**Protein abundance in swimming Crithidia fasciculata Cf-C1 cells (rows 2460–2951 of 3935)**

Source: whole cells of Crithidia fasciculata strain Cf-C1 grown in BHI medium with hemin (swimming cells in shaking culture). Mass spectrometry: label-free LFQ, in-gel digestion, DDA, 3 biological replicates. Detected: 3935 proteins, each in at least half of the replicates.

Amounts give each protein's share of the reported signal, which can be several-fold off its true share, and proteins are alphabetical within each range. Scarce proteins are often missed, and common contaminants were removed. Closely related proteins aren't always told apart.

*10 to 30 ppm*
CFAC1_010018400 (MYND finger/SET domain containing protein, putative); CFAC1_020006900 (Rrp15p, putative); CFAC1_020008000 (Fip1 motif/Zinc finger C-x8-C-x5-C-x3-H type (and similar), putative); CFAC1_020008800 (Domain present in PSD-95, Dlg, and ZO-1/2, putative); CFAC1_020014600 (hypothetical protein, conserved); CFAC1_020017200 (paraflagellar rod protein, putative); CFAC1_020023800 (Repeat of unknown function (DUF1126), putative); CFAC1_030006100 (cAMP-specific phosphodiesterase, putative); CFAC1_030018200 (serine peptidase, Clan S-, family S54, putative); CFAC1_030018800 (hypothetical protein, conserved); CFAC1_030019800 (hypothetical protein, conserved); CFAC1_040008700 (COPI associated protein, putative); CFAC1_040013200 (hypothetical protein, conserved); CFAC1_040014300 (flagellar glycoprotein-like protein); CFAC1_040016300 (hypothetical protein, conserved); CFAC1_040016500 (Adenosine/AMP deaminase, putative); CFAC1_040019200 (hypothetical protein, conserved); CFAC1_050005800 (BSD domain containing protein, putative); CFAC1_050008100 (Cytochrome c oxidase biogenesis protein Cmc1 like, putative); CFAC1_050018100 (hypothetical protein, conserved); CFAC1_050019400 (hypothetical protein, conserved); CFAC1_050021300 (hypothetical protein, conserved); CFAC1_050021500 (unspecified product); CFAC1_050021600 (hypothetical protein, conserved).
CFAC1_060009200 (GPR1/FUN34/yaaH family, putative); CFAC1_060015500 (Signal peptidase subunit, putative); CFAC1_060018200 (cytoplasmic l-asparaginase i-like protein); CFAC1_060019700 (hypothetical protein, conserved); CFAC1_060022000 (hypothetical protein, conserved); CFAC1_070007000 (hypothetical protein, conserved); CFAC1_070007100 (hypothetical protein, conserved); CFAC1_070008000 (hypothetical protein, conserved); CFAC1_070018800 (hypothetical protein, conserved); CFAC1_080006700 (hypothetical protein, conserved); CFAC1_080007500 (hypothetical protein, conserved); CFAC1_080008900 (hypothetical protein, conserved); CFAC1_080013600 (ras-related protein rab-14, putative); CFAC1_080017400 (DnaJ domain containing protein, putative); CFAC1_080021000 (Domain of unknown function DUF59, putative); CFAC1_080023000 (N-terminal region of Chorein, a TM vesicle-mediated sorter, putative); CFAC1_090007300 (hypothetical protein, conserved); CFAC1_090010300 (Ring finger domain containing protein, putative); CFAC1_090012200 (bis(5-nucleosyl)-tetraphosphatase, symmetrical-like protein); CFAC1_090014800 (Putative methyltransferase, putative); CFAC1_090015900 (hypothetical protein, conserved); CFAC1_090016000 (hypothetical protein, conserved); CFAC1_090016600 (Acyltransferase, putative); CFAC1_100007300 (RNA helicase, putative).
CFAC1_100009800 (ATG8/AUT7/APG8/PAZ2, putative); CFAC1_100010600 (G10 protein, putative); CFAC1_100012200 (hypothetical protein, conserved); CFAC1_100012800 (Plus-3 domain/Zinc finger, C3HC4 type (RING finger) containing protein, putative); CFAC1_100013400 (hypothetical protein, conserved); CFAC1_100014800 (Leucine rich repeat N-terminal domain/Leucine Rich Repeat, putative); CFAC1_100014900 (Leucine rich repeat N-terminal domain/Leucine Rich Repeat/Leucine Rich repeat, putative); CFAC1_100018200 (hypothetical protein, conserved); CFAC1_100020500 (Zinc-finger double-stranded RNA-binding, putative); CFAC1_100022400 (hypothetical protein, conserved); CFAC1_100023000 (hypothetical protein, conserved); CFAC1_100023500 (hypothetical protein, conserved); CFAC1_100024500 (RIO1 family, putative); CFAC1_100026200 (QA-SNARE protein putative); CFAC1_100026500 (hypothetical protein, conserved); CFAC1_100026600 (ribosomal protein L3-like protein); CFAC1_110009000 (von Willebrand factor type A domain containing protein, putative); CFAC1_110013800 (ion transport protein-like protein); CFAC1_110015500 (GNS1/SUR4 family, putative); CFAC1_110016100 (fatty acid elongase, putative); CFAC1_110018600 (hypothetical protein, conserved); CFAC1_110024400 (poly(A) polymerase, putative); CFAC1_110024800 (hypothetical protein, conserved); CFAC1_120007100 (peroxisome assembly protein, putative).
CFAC1_120009800 (FHA domain containing protein, putative); CFAC1_120013000 (dihydroorotate dehydrogenase (fumarate)); CFAC1_120019500 (hypothetical protein); CFAC1_120022300 (cyclophilin 13, putative); CFAC1_130006500 (cell cycle sequence binding phosphoprotein (RBP45), putative); CFAC1_130010100 (BOP1NT (NUC169) domain/WD domain, G-beta repeat, putative); CFAC1_130010700 (hypothetical protein); CFAC1_130011300 (hypothetical protein, conserved); CFAC1_130025500 (hypothetical protein, conserved); CFAC1_140007700 (RNA recognition motif. (a.k.a. RRM, RBD, or RNP domain), putative); CFAC1_140008700 (C2 domain containing protein, putative); CFAC1_140012000 (serine carboxypeptidase (CBP1), putative); CFAC1_140012100 (serine carboxypeptidase (CBP1), putative); CFAC1_140014800 (PA26 p53-induced protein (sestrin), putative); CFAC1_140016400 (DNA-directed RNA polymerase I subunit RPB5z, putative); CFAC1_140016500 (Ribosomal protein S8, putative); CFAC1_140019000 (Dynein light chain roadblock-type protein, putative); CFAC1_150006200 (beta propeller protein, putative); CFAC1_150010800 (tryptophanyl-tRNA synthetase, putative); CFAC1_150016100 (Zn-finger in Ran binding protein and others/Putative tRNA binding domain containing protein, putative); CFAC1_150017300 (WD domain, G-beta repeat/BING4CT (NUC141) domain containing protein, putative); CFAC1_150018500 (RNA-binding protein, putative); CFAC1_150026000 (hypothetical protein, conserved); CFAC1_150027100 (Rapamycin-insensitive companion of mTOR, N-term/Rapamycin-insensitive companion of mTOR, middle domain/Rapamycin-insensi).
CFAC1_150030700 (hypothetical protein, conserved); CFAC1_160012000 (phosphoglycan beta 1,2 arabinosyltransferase); CFAC1_160013300 (Glycosyltransferase (GlcNAc), putative); CFAC1_160019800 (engulfment and cell motility domain 2, putative); CFAC1_160025300 (Sec1/Munc18 related protein, putative); CFAC1_160028500 (CDP-diacylglycerol--inositol 3-phosphatidyltransferase, putative); CFAC1_160029000 (DnaJ domain containing protein, putative); CFAC1_170007700 (Der1-like family, putative); CFAC1_170010000 (hypothetical protein, conserved); CFAC1_170010800 (Proteasome maturation factor UMP1, putative); CFAC1_170013100 (extracellular receptor, putative); CFAC1_170021600 (CHCH domain containing protein, putative); CFAC1_170022400 (peroxin 12, putative); CFAC1_170023600 (unspecified product); CFAC1_170031600 (hypothetical protein, conserved); CFAC1_180007200 (NADH-ubiquinone oxidoreductase complex I subunit, putative); CFAC1_180007500 (Domain of unknown function (DUF1736), putative); CFAC1_180008600 (Midasin, putative); CFAC1_180009800 (Major Facilitator Superfamily, putative); CFAC1_180010900 (hypothetical protein, conserved); CFAC1_180012700 (conserved protein, unknown function); CFAC1_180012800 (RWD domain-containing protein); CFAC1_180013800 (rRNA biogenesis protein-like protein); CFAC1_180015600 (cytochrome c oxidase assembly factor-like protein).
CFAC1_180016700 (conserved protein, unknown function); CFAC1_180017300 (hypothetical protein, conserved); CFAC1_180017500 (glutaredoxin, putative); CFAC1_180018900 (hypothetical protein, conserved); CFAC1_180024900 (hypothetical protein, conserved); CFAC1_180026600 (lipin, putative); CFAC1_180028200 (cell cycle associated protein MOB1, putative); CFAC1_190007300 (hypothetical protein, conserved); CFAC1_190012200 (DnaJ domain containing protein, putative); CFAC1_190013000 (hypothetical protein, conserved); CFAC1_190015100 (hypothetical protein, conserved); CFAC1_190020400 (small nuclear ribonucleoprotein, putative); CFAC1_190024600 (Putative cyclase, putative); CFAC1_190025500 (hypothetical protein, conserved); CFAC1_190031800 (hypothetical protein, conserved); CFAC1_190033100 (Acetyltransferase (GNAT) family, putative); CFAC1_190034600 (hypothetical protein, conserved); CFAC1_190035000 (small nuclear ribonucleoprotein component-like protein); CFAC1_190035100 (Complex 1 protein (LYR family), putative); CFAC1_190035900 (hypothetical protein, conserved); CFAC1_190037500 (NOL1/NOP2/sun family, putative); CFAC1_190037600 (mitochondrial RNA binding complex 1 subunit, putative); CFAC1_190039800 (cysteine desulfhydrase); CFAC1_190040400 (hypothetical protein, conserved).
CFAC1_190040900 (hypothetical protein, conserved); CFAC1_190041800 (RNA-binding protein, putative); CFAC1_190043000 (hypothetical protein, conserved); CFAC1_200008200 (Ribosomal protein L9, N-terminal domain containing protein, putative); CFAC1_200008600 (ribosomal protein L2, putative); CFAC1_200009000 (mitochondrial associated ribonuclease, putative); CFAC1_200010200 (hypothetical protein, conserved); CFAC1_200011300 (Complex1_LYR-like, putative); CFAC1_200013000 (hypothetical protein, conserved); CFAC1_200013400 (hypothetical protein, conserved); CFAC1_200013900 (hypothetical protein, conserved); CFAC1_200014800 (cysteine peptidase A (CPA)); CFAC1_200016400 (hypothetical protein, conserved); CFAC1_200020700 (hypothetical protein, conserved); CFAC1_200021300 (phosphatidylinositol 4-kinase alpha, putative); CFAC1_200024200 (Thioesterase superfamily, putative); CFAC1_200026300 (hypothetical protein, conserved); CFAC1_200028300 (hypothetical protein, conserved); CFAC1_200033700 (hypothetical protein, conserved); CFAC1_200036200 (RNA recognition motif. (a.k.a. RRM, RBD, or RNP domain), putative); CFAC1_210005300 (clathrin coat assembly protein, putative); CFAC1_210005400 (hypothetical protein, conserved); CFAC1_210005800 (hypothetical protein, conserved); CFAC1_210012500 (TPR repeat, putative).
CFAC1_210015500 (MCAK-like kinesin, putative); CFAC1_210018200 (DNA polymerase theta (polymerase domain only), putative); CFAC1_210019200 (replication factor C, subunit 1, putative); CFAC1_210020300 (hypothetical protein, conserved); CFAC1_210027500 (hypothetical protein, conserved); CFAC1_210030600 (protein phosphatase-like protein); CFAC1_210033300 (hypothetical protein, conserved); CFAC1_210035200 (endo/exonuclease Mre11, putative); CFAC1_210035600 (paraflagellar rod protein-like protein); CFAC1_210039700 (Tyrosine phosphatase family/Tyrosine phosphatase family C-terminal region containing protein, putative); CFAC1_210039800 (Tyrosine phosphatase family/Tyrosine phosphatase family C-terminal region containing protein, putative); CFAC1_210041200 (hypothetical protein, conserved); CFAC1_210042900 (hypothetical protein, conserved); CFAC1_220009100 (ubiquitin carboxyl-terminal hydrolase, putative); CFAC1_220013100 (DnaJ domain containing protein, putative); CFAC1_220013800 (Raptor N-terminal CASPase like domain containing protein, putative); CFAC1_220016700 (Serine/Threonine protein kinases, catalytic domain containing protein, putative); CFAC1_220017700 (hypothetical protein, conserved); CFAC1_220018700 (hypothetical protein); CFAC1_220019000 (protein transport protein Sec61 gamma subunit, putative); CFAC1_220022100 (Cullin family/Cullin protein neddylation domain containing protein, putative); CFAC1_220022400 (hypothetical protein, conserved); CFAC1_220022600 (serine/threonine protein phosphatase, putative); CFAC1_220023500 (Surp module, putative).
CFAC1_220024300 (Peptide chain release factor 1, mitochondrial, putative); CFAC1_220024900 (serine peptidase, clan SC, family S9A-like protein); CFAC1_220029800 (carboxypeptidase, putative); CFAC1_220034500 (actyltransferase-like protein); CFAC1_220036300 (protein kinase, putative); CFAC1_220037200 (hypothetical protein, conserved); CFAC1_220039900 (hypothetical protein, conserved); CFAC1_220040200 (Alpha/beta hydrolase family, putative); CFAC1_220042700 (AAA domain/Dpy-30 motif containing protein, putative); CFAC1_220043200 (Beta-lactamase superfamily domain containing protein, putative); CFAC1_220044900 (ATPase family associated with various cellular activities (AAA), putative); CFAC1_230008000 (hypothetical protein, conserved); CFAC1_230010900 (Ubiquitin-2 like Rad60 SUMO-like, putative); CFAC1_230012500 (dullard-like phosphatase domain containing protein, putative); CFAC1_230013100 (hypothetical protein, conserved); CFAC1_230014500 (WD domain, G-beta repeat, putative); CFAC1_230014800 (hypothetical protein, conserved); CFAC1_230015600 (mitochondrial RNA binding complex 1 subunit, putative); CFAC1_230016200 (DnaJ domain containing protein, putative); CFAC1_230020100 (thiamine biosynthesis-like protein); CFAC1_230024300 (hypothetical protein, conserved); CFAC1_230028700 (hypothetical protein, conserved); CFAC1_230031900 (Phosphoglycerate kinase/Cyclic nucleotide-binding domain containing protein, putative); CFAC1_230035400 (Snf7, putative).
CFAC1_230038000 (carboxypeptidase, putative); CFAC1_230038900 (Retinoic acid induced 16-like protein, putative); CFAC1_230046600 (replication factor C, subunit 4, putative); CFAC1_230051200 (SET domain containing protein, putative); CFAC1_240011700 (TFIIS helical bundle-like domain containing protein, putative); CFAC1_240014300 (YbaB/EbfC DNA-binding family, putative); CFAC1_240015100 (Translation initiation factor SUI1, putative); CFAC1_240015400 (Ribosomal protein L22p/L17e, putative); CFAC1_240016000 (Arrestin (or S-antigen), N-terminal domain containing protein, putative); CFAC1_240016300 (EF-hand domain pair, putative); CFAC1_240018100 (hypothetical protein, conserved); CFAC1_240019100 (hypothetical protein, conserved); CFAC1_240020600 (hypothetical protein); CFAC1_240021700 (centrin, putative); CFAC1_240024700 (hypothetical protein, conserved); CFAC1_240028100 (hypothetical protein, conserved); CFAC1_240028500 (Alpha/beta hydrolase family, putative); CFAC1_240028900 (hypothetical protein, conserved); CFAC1_240029100 (serine palmitoyltransferase, putative); CFAC1_240034100 (hypothetical protein, conserved); CFAC1_240037700 (Rhodanese-like domain containing protein, putative); CFAC1_240042200 (FAD-linked sulfhydryl oxidase, putative); CFAC1_240044200 (protein kinase, putative); CFAC1_240045600 (DNA topoisomerase ii).
CFAC1_240046200 (Actin, putative); CFAC1_240048400 (cAMP specific phosphodiesterase, putative); CFAC1_250006800 (hypothetical protein, conserved); CFAC1_250010500 (phosphatidylinositol-4-phosphate 5-kinase-like protein); CFAC1_250013200 (Eukaryotic translation initiation factor 4E type 5, putative); CFAC1_250014400 (MP18 RNA editing complex protein, putative); CFAC1_250017900 (intraflagellar transport protein IFT122, putative); CFAC1_250021600 (Iron-containing alcohol dehydrogenase, putative); CFAC1_250023400 (hypothetical protein, conserved); CFAC1_250024000 (Zn-finger in Ran binding protein and others, putative); CFAC1_250025200 (nima-related protein kinase, putative); CFAC1_250029100 (Nucleolar complex-associated protein/CBF/Mak21 family, putative); CFAC1_250032000 (chaperone protein DNAj, putative); CFAC1_250032500 (hypothetical protein, conserved); CFAC1_250032800 (NOL1/NOP2/sun family, putative); CFAC1_250034800 (tyrosine/nicotianamine family aminotransferase, putative); CFAC1_250036900 (FYVE zinc finger containing protein, putative); CFAC1_250037700 (nucleoporin interacting component (NUP93), putative); CFAC1_250039000 (related to multifunctional cyclin-dependent kinase pho85-like protein); CFAC1_250040300 (hypothetical protein, conserved); CFAC1_250044900 (hypothetical protein, conserved); CFAC1_250047200 (ubiquitin-conjugating enzyme E2, putative); CFAC1_250048100 (RNA recognition motif. (a.k.a. RRM, RBD, or RNP domain), putative); CFAC1_250050800 (BolA-like protein, putative).
CFAC1_250052300 (Glycerophosphoryl diester phosphodiesterase family, putative); CFAC1_250052400 (Protein of unknown function N-terminal domain (DUF2450)/Protein of unknown function C-terminus (DUF2451), putative); CFAC1_250053800 (cullin-like protein-like protein); CFAC1_260009100 (hypothetical protein, conserved); CFAC1_260012400 (hypothetical protein, conserved); CFAC1_260030700 (Flavinator of succinate dehydrogenase, putative); CFAC1_260031400 (hypothetical protein, conserved); CFAC1_260032600 (calcium-binding protein, putative); CFAC1_260034800 (WD domain, G-beta repeat, putative); CFAC1_260037700 (CRAL/TRIO domain containing protein, putative); CFAC1_260039400 (queuine tRNA-ribosyltransferase, putative); CFAC1_260041100 (3-oxoacid CoA-transferase, A subunit, putative); CFAC1_260045000 (RNA recognition motif. (a.k.a. RRM, RBD, or RNP domain), putative); CFAC1_260047300 (zinc-finger protein, conserved); CFAC1_260049800 (hypothetical protein, conserved); CFAC1_260051500 (Stabilization of polarity axis, putative); CFAC1_260051700 (hypothetical protein, conserved); CFAC1_260056800 (RNA recognition motif. (a.k.a. RRM, RBD, or RNP domain), putative); CFAC1_260061700 (Protein of unknown function (DUF773), putative); CFAC1_260063200 (ribosomal P protein AGP2beta-1, putative); CFAC1_270007400 (hypothetical protein, conserved); CFAC1_270008200 (WD repeat protein); CFAC1_270008700 (Cupin superfamily protein, putative); CFAC1_270013600 (unspecified product).
CFAC1_270022600 (hypothetical protein, conserved); CFAC1_270023900 (emp24/gp25L/p24 family/GOLD, putative); CFAC1_270027900 (ABC transporter transmembrane region/ABC transporter, putative); CFAC1_270031700 (Leucine rich repeat N-terminal domain/Leucine rich repeat, putative); CFAC1_270032800 (hypothetical protein, conserved); CFAC1_270033100 (hypothetical protein, conserved); CFAC1_270033900 (hypothetical protein, conserved); CFAC1_270034700 (hypothetical protein, conserved); CFAC1_270037100 (glutamamyl carboxypeptidase, putative); CFAC1_270045800 (tryparedoxin 3, putative); CFAC1_270046900 (glutamamyl carboxypeptidase, putative); CFAC1_270048700 (CRAL/TRIO domain containing protein, putative); CFAC1_270061800 (phosphatidylinositol-4-phosphate 5-kinase-like protein); CFAC1_270062400 (Endoplasmic Reticulum-Golgi Intermediate Compartment (ERGIC)/Endoplasmic reticulum vesicle transporter, putative); CFAC1_270062600 (kinetoplast-associated protein-like protein); CFAC1_270065000 (nucleoporin (NUP54/57), putative); CFAC1_270065600 (squalene synthase, putative); CFAC1_270065800 (Repressor of differentiation kinase 2, putative); CFAC1_270067700 (ferrous iron transport protein, putative); CFAC1_270067900 (ZIP Zinc transporter, putative); CFAC1_280009100 (hypothetical protein, conserved); CFAC1_280010300 (unspecified product); CFAC1_280012500 (DNA mismatch repair protein MSH2, putative); CFAC1_280020500 (guanylate kinase, putative).
CFAC1_280021300 (hypothetical protein); CFAC1_280022100 (ATPase family associated with various cellular activities (AAA), putative); CFAC1_280029400 (hypothetical protein, conserved); CFAC1_280033000 (clathrin coat assembly protein-like protein); CFAC1_280033300 (cullin-like protein); CFAC1_280034200 (cyclophilin 10, putative); CFAC1_280039000 (Domain of unknown function (DUF3846)/TPR repeat, putative); CFAC1_280044000 (hypothetical protein, conserved); CFAC1_280044800 (hypothetical protein, conserved); CFAC1_280046600 (hypothetical protein, conserved); CFAC1_280048000 (HAT (Half-A-TPR) repeats, putative); CFAC1_280048500 (predicted C2 domain protein); CFAC1_280049200 (small GTP-binding protein domain containing protein, putative); CFAC1_280049300 (ATP-dependent RNA helicase-like protein); CFAC1_280050500 (hypothetical protein, conserved); CFAC1_280050600 (ABC1 protein, putative); CFAC1_280050800 (related to elongation factor-2 kinase efk-1b isoform-like protein); CFAC1_280051200 (WD40 repeats, putative); CFAC1_280051600 (hypothetical protein, conserved); CFAC1_280053900 (pentatricopeptide repeat domain containing protein, putative); CFAC1_280056900 (Nin one binding (NOB1) Zn-ribbon like, putative); CFAC1_280058100 (vacuolar protein sorting-associated protein-like protein); CFAC1_280059000 (glycosyl hydrolase, putative); CFAC1_280059300 (adaptin, putative).
CFAC1_280063600 (FAD dependent oxidoreductase, putative); CFAC1_280066700 (ras-like small GTPases, putative); CFAC1_280067000 (Haloacid dehalogenase-like hydrolase, putative); CFAC1_280075200 (Dienelactone hydrolase family, putative); CFAC1_280075700 (Sperm tail/Sperm tail C-terminal domain containing protein, putative); CFAC1_280079200 (nuclear pore complex protein (NUP155), putative); CFAC1_290007600 (eukaryotic peptide chain release factor subunit 1, putative); CFAC1_290007800 (Uncharacterised conserved protein (DUF2305), putative); CFAC1_290008800 (6-phosphofructo-2-kinase/fructose-2,6-biphosphatase-1-like protein); CFAC1_290009600 (Regulator of Vps4 activity in the MVB pathway, putative); CFAC1_290017700 (Glucosidase II beta subunit-like/Glucosidase II beta subunit-like protein, putative); CFAC1_290017800 (hypothetical protein, conserved); CFAC1_290025600 (RNA recognition motif. (a.k.a. RRM, RBD, or RNP domain), putative); CFAC1_290029000 (malate dehydrogenase, putative); CFAC1_290031900 (Conserved oligomeric complex COG6, putative); CFAC1_290032100 (hypothetical protein, conserved); CFAC1_290034000 (hypothetical protein, conserved); CFAC1_290036800 (hypothetical protein, conserved); CFAC1_290037400 (serine/threonine-protein phosphatase PP1, putative); CFAC1_290038600 (DNA-directed RNA polymerase III subunit, putative); CFAC1_290039600 (tuzin, putative); CFAC1_290041500 (mitochondrial ATP-dependent zinc metallopeptidase, putative); CFAC1_290043200 (hypothetical protein, conserved); CFAC1_290045800 (hypothetical protein, conserved).
CFAC1_290046500 (d-isomer specific 2-hydroxyacid dehydrogenase- like protein); CFAC1_290046600 (hypothetical protein, conserved); CFAC1_290048400 (Regulator of chromosome condensation (RCC1) repeat, putative); CFAC1_290049400 (protein kinase, putative); CFAC1_290052200 (clathrin coat assembly protein AP17, putative); CFAC1_290052500 (hypothetical protein, conserved); CFAC1_290052700 (hypothetical protein, conserved); CFAC1_290052800 (centrin, putative); CFAC1_290055100 (hypothetical protein, conserved); CFAC1_290064500 (Tetratricopeptide repeat, putative); CFAC1_290068900 (TPR repeat, putative); CFAC1_290070000 (target of rapamycin kinase (TOR) kinase 3); CFAC1_290072100 (GRIP domain containing protein, putative); CFAC1_290075200 (Double RNA binding domain protein 7); CFAC1_300006000 (dynein regulatory complex subunit, putative); CFAC1_300006100 (hypothetical protein, conserved); CFAC1_300006800 (proteasome beta 3 subunit, putative); CFAC1_300009100 (hypothetical protein, conserved); CFAC1_300010600 (WD40 repeats, putative); CFAC1_300012500 (protein kinase, putative); CFAC1_300012800 (protein transport protein SEC13, putative); CFAC1_300013800 (hypothetical protein, conserved); CFAC1_300014700 (RNA polymerase B subunit RPB8, putative); CFAC1_300016600 (Tctex-1 family, putative).
CFAC1_300020700 (hypothetical protein, conserved); CFAC1_300021600 (SMP-30/Gluconolaconase/LRE-like region containing protein, putative); CFAC1_300023400 (HAD hydrolase, family IIB, putative); CFAC1_300025100 (DNA polymerase kappa, putative); CFAC1_300026700 (hypothetical protein, conserved); CFAC1_300030600 (Domain of unknown function (DUF4586), putative); CFAC1_300030800 (AARP2CN (NUC121) domain/Protein of unknown function (DUF663), putative); CFAC1_300031400 (p21-C-terminal region-binding protein, putative); CFAC1_300035400 (Dynein light chain LC6, flagellar outer arm, putative); CFAC1_300036100 (Mannosyl oligosaccharide glucosidase, putative); CFAC1_300037000 (Translation initiation factor eIF-2B subunit epsilon, putative); CFAC1_300043600 (SelR domain containing protein, putative); CFAC1_300047300 (glucosamine 6-phosphate n-acetyltransferase, putative); CFAC1_300048000 (hypothetical protein, conserved); CFAC1_300053500 (Alpha/beta hydrolase family, putative); CFAC1_300054500 (chaperone protein DNAj, putative); CFAC1_300054800 (hypothetical protein, conserved); CFAC1_300056100 (mitochondrial RNA binding protein, putative); CFAC1_300057400 (Ras family, putative); CFAC1_300059200 (NLI interacting factor-like phosphatase/Zinc finger C-x8-C-x5-C-x3-H type (and similar), putative); CFAC1_300060200 (Caspase domain containing protein, putative); CFAC1_300062400 (hypothetical protein, conserved); CFAC1_300063100 (unspecified product); CFAC1_300064700 (U3 small nucleolar RNA-associated protein 6, putative).
CFAC1_300065000 (hypothetical protein, conserved); CFAC1_300071500 (ATP-grasp domain containing protein, putative); CFAC1_300071600 (ATP-dependent RNA helicase-like protein); CFAC1_300072300 (poly(A)-specific ribonuclease PARN, putative); CFAC1_300073900 (hypothetical protein, conserved); CFAC1_300075200 (hypothetical protein, conserved); CFAC1_300077100 (Short calmodulin-binding motif containing conserved Ile and Gln residues, putative); CFAC1_300078500 (hypothetical protein, conserved); CFAC1_300079000 (dynein light chain, putative); CFAC1_300081400 (hypothetical protein, conserved); CFAC1_300083100 (hypothetical protein, conserved); CFAC1_300084000 (Putative death-receptor fusion protein (DUF2428), putative); CFAC1_300084400 (LEM3 (ligand-effect modulator 3) family / CDC50 family, putative); CFAC1_300085000 (Peroxidase, putative); CFAC1_300085300 (hypothetical protein, conserved); CFAC1_300085700 (Pre-rRNA-processing protein PNO1, putative); CFAC1_300086600 (unspecified product); CFAC1_300090100 (U5 snRNA-associated splicing factor); CFAC1_300090200 (protein kinase A catalytic subunit isoform 2); CFAC1_300091300 (Regulatory subunit of type II PKA R-subunit, putative); CFAC1_300092200 (HD domain containing protein, putative); CFAC1_300094500 (HAD hydrolase, TIGR01456 family/HAD hydrolase, family IIA, putative); CFAC1_300095400 (Snf7, putative); CFAC1_300097400 (phosphatidylserine decarboxylase, putative).

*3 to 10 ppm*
CFAC1_010005700 (PITH domain containing protein, putative); CFAC1_020023400 (Thiopurine S-methyltransferase (TPMT), putative); CFAC1_030014200 (Tetratricopeptide repeats, putative); CFAC1_050021900 (N-acetyltransferase, putative); CFAC1_060018700 (hypothetical protein, conserved); CFAC1_070013900 (hypothetical protein, conserved); CFAC1_090007900 (hypothetical protein, conserved); CFAC1_090019800 (5-3 exonuclease, putative); CFAC1_100018400 (hypothetical protein, conserved); CFAC1_110010300 (hypothetical protein).
CFAC1_120015300 (ubiquitin hydrolase, putative); CFAC1_130019700 (Ribosomal protein L1p/L10e family, putative); CFAC1_130022800 (Cytochrome b5-like Heme/Steroid binding domain containing protein, putative); CFAC1_140007000 (Protein of unknown function (DUF726), putative); CFAC1_140007300 (Domain of unknown function DUF21, putative); CFAC1_140020400 (Ankyrin repeats (3 copies)/Ankyrin repeat, putative); CFAC1_190013200 (hypothetical protein, conserved); CFAC1_190020200 (vacuolar sorting-like protein); CFAC1_190036300 (C-14 sterol reductase, putative); CFAC1_200007700 (Bacterial transferase hexapeptide (six repeats), putative).
CFAC1_200028600 (AAA domain containing protein, putative); CFAC1_210006100 (Calmodulin-binding, putative); CFAC1_210029100 (protein kinase, putative); CFAC1_210036200 (protein kinase-like protein); CFAC1_210037100 (LIM domain containing protein, putative); CFAC1_220017400 (protein kinase, putative); CFAC1_220018300 (gamma-tubulin); CFAC1_220018600 (Complex 1 protein (LYR family), putative); CFAC1_220027900 (ATP-binding cassette protein subfamily G, member 3, putative); CFAC1_220035700 (oxidoreductase-like protein).
CFAC1_220038100 (N(2), N(2)-dimethylguanosine tRNA methyltransferase, putative); CFAC1_230011100 (BRO1-like domain containing protein, putative); CFAC1_230019800 (DNA-dependent ATPase, putative); CFAC1_240027800 (hypothetical protein, conserved); CFAC1_250021800 (hypothetical protein, conserved); CFAC1_260020100 (ribosomal RNA adenine dimethylase family protein, putative); CFAC1_260042500 (intraflagellar transport (IFT) protein, putative); CFAC1_270007200 (intergrin alpha chain protein, putative); CFAC1_270016500 (ATP-dependent zinc metallopeptidase, putative); CFAC1_270034900 (hypothetical protein, conserved).
CFAC1_270063800 (short chain dehydrogenase, putative); CFAC1_280011000 (autophagocytosis protein, putative); CFAC1_280014200 (hypothetical protein, conserved); CFAC1_280047100 (hypothetical protein); CFAC1_280050700 (elongation factor-2 kinase-like protein); CFAC1_280061500 (FAD dependent oxidoreductase, putative); CFAC1_280064000 (hypothetical protein, conserved); CFAC1_280066800 (hypothetical protein, conserved); CFAC1_280067300 (hypothetical protein, conserved); CFAC1_280077200 (mitochondrial carrier protein, putative).
CFAC1_290008700 (aminopeptidase-like protein); CFAC1_290010500 (hypothetical protein, conserved); CFAC1_290027300 (thimet oligopeptidase, putative); CFAC1_290030700 (Pyridine nucleotide-disulphide oxidoreductase, putative); CFAC1_290033600 (splicing factor ptsr1 interacting protein, putative); CFAC1_290042200 (dihydroxyacetonephosphate acyltransferase); CFAC1_300010200 (hypothetical protein, conserved); CFAC1_300073000 (WD domain, G-beta repeat, putative); CFAC1_300101200 (ceramide phosphorylethanolamine synthase); CFAC1_300103100 (Putative esterase, putative).